Triticum aestivum LOC123059094 – Uncharacterized protein

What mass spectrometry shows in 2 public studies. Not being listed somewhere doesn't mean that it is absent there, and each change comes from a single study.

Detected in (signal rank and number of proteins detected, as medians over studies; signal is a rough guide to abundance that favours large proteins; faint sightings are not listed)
wheat flour	no. 210 of 1900 (1 study)
sourdough (microbial community with Triticum aestivum)	no. 350 of 2500 (1 study)
root	no. 2800 of 6100 (1 study)